CACNB1 (Voltage-dependent L-type calcium channel subunit beta-1), Homo sapiens

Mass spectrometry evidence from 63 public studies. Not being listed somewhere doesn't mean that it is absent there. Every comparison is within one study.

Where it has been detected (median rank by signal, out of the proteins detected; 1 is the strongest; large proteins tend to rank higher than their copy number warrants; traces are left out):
type 2 skeletal muscle fibers [#400 of 1900 (1 study)]
skeletal muscle fibers [#560 of 2200 (7 studies, 430 to 890)]
type 1 skeletal muscle fibers [#630 of 1900 (1 study)]
muscle-tendon tissue [#810 of 3000 (1 study)]
skeletal muscle [#680 of 2100 (17 studies, middle half 520 to 850)]
soleus muscle [#1200 of 4700 (2 studies, 1100 to 1200)]
temporal lobe [#1100 of 3800 (1 study)]
premotor cortex [#1600 of 3700 (1 study)]
urinary bladder [#1000 of 1600 (1 study)]
iPSC-derived cortical neurons [#2000 of 4600 (1 study)]
motor cortex [#1600 of 3000 (1 study)]
occipital cortex [#1900 of 3800 (1 study)]
induced neurons [#2600 of 6700 (4 studies, 2200 to 3500)]
iPSC-derived dopaminergic neurons [#3200 of 8800 (1 study)]
KCNR cells [#3200 of 8700 (1 study)]
hippocampus [#2300 of 4200 (3 studies, 1800 to 2900)]
prefrontal cortex [#3300 of 8500 (1 study)]
perirhinal cortex [#2500 of 4900 (1 study)]
entorhinal cortex [#2600 of 4800 (1 study)]
frontal cortex [#2700 of 5300 (2 studies, 2200 to 3300)]
middle temporal gyrus [#2200 of 3200 (1 study)]
cortical organoids [#3000 of 6100 (1 study)]
iPSC-derived neurons [#3200 of 6800 (2 studies, 2600 to 3800)]
iPSC-derived neural cells [#3700 of 8300 (1 study)]
cerebral organoids [#3700 of 7800 (1 study)]
vertebra [#3400 of 5700 (1 study)]
dentate gyrus [#3200 of 4900 (1 study)]
CA1 region of hippocampus [#3300 of 5300 (1 study)]
MAST109 cells [#4500 of 8700 (1 study)]
cerebral cortex [#3800 of 6200 (2 studies)]
iPSC-derived neuronal cells [#4300 of 7600 (1 study)]
Mast97 cells [#4700 of 8700 (1 study)]
white matter [#4300 of 6900 (1 study)]
SH-SY5Y cells [#5000 of 8700 (1 study)]
iPSC-derived cardiomyocytes [#6800 of 11000 (1 study)]

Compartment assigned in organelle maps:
cytosol (UniProt gives cell membrane and sarcolemma) [NCI-H2009 cells]

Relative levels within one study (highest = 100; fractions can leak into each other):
LC4-1 cells 100, Jurkat cells 75, HPB-ALL cells 62, NALL-1 cells 59, down to COG-LL-355h cells 20

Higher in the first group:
cortical organoids (IDMA medium) vs undifferentiated iPSCs — 10-week cortical organoids differentiated from human induced pluripotent stem cells vs human induced pluripotent stem cells (UCLiOO017-A-1 line) — quantified only in IDMA organoid (n=3)
cortical organoids (BrainPhys medium) vs undifferentiated iPSCs — 10-week cortical organoids differentiated from human induced pluripotent stem cells vs human induced pluripotent stem cells (UCLiOO017-A-1 line) — quantified only in BrainPhys organoid (n=3)
14 days of differentiation (PBS) vs undifferentiated — human neural stem cells differentiated in culture for 14 days vs human neural stem cells in culture — 3× (n=3)
Ngn2-induced neurons (18 days) vs hiPSCs — human hiPSC-derived Ngn2-induced neurons vs human hiPSCs — 21× (n=2)
day 7 of neuronal induction vs undifferentiated iPSCs — human iPSC-derived cells carrying doxycycline-inducible NGN2, cultured feeder-free — quantified only in Day 7 neurons (n=3)
day 14 of neuronal induction vs undifferentiated iPSCs — human iPSC-derived cells carrying doxycycline-inducible NGN2, cultured feeder-free — quantified only in Day 14 neurons (n=3)
day 60 vs day 5 of maturation, wild type — human iPSC-derived cardiomyocytes — quantified only in WT day 60 flat (n=3)
day 60 vs day 5 of maturation, cTnC D65A mutant — human iPSC-derived cardiomyocytes — quantified only in D65A day 60 flat (n=3)
day 5 vs day 3 of doxycycline-induced NGN3 differentiation — human NGN3-inducible iPSC-derived neurons (NGN3m line) differentiated in culture — quantified only in Day 5 (n=3)
differentiation day 2 (48 h) vs proliferating myoblasts (day -1) — immortalized human KM155C25 skeletal muscle satellite cells — 2× (n=3)
differentiation day 3 (72 h) vs proliferating myoblasts (day -1) — immortalized human KM155C25 skeletal muscle satellite cells — 4.2× (n=3)
differentiation day 4 (96 h) vs proliferating myoblasts (day -1) — immortalized human KM155C25 skeletal muscle satellite cells — 6.6× (n=3)
day 15 of differentiation vs day 0, wild type — human LUHMES cells differentiated towards neurons in culture — quantified only in WT day 15 (n=3)
IGF1 supplementation vs none, day 3 of differentiation — primary human myotubes differentiated in culture from skeletal muscle myoblasts in serum-free medium — 2× (n=4)
IGF1 supplementation vs none, day 5 of differentiation — primary human myotubes differentiated in culture from skeletal muscle myoblasts in serum-free medium — 2.1× (n=4)
IGF1 supplementation vs none, day 7 of differentiation — primary human myotubes differentiated in culture from skeletal muscle myoblasts in serum-free medium — 1.5× (n=4)
IGF1 supplementation vs none, day 8 of differentiation — primary human myotubes differentiated in culture from skeletal muscle myoblasts in serum-free medium — 1.5× (n=4); this study has 4 more such comparisons

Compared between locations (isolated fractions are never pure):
type II vs type I fibers, before training — Homo sapiens skeletal muscle — 1.6× higher (n=12)
type II vs type I fibers, before training — Homo sapiens skeletal muscle — 1.5× higher (n=12)
fast-twitch vs slow-twitch fibers, before training — Homo sapiens skeletal muscle fibers — 2.1× higher (n=5)
type 2 vs type 1 fibres, before training — Homo sapiens — 1.6× higher (n=5)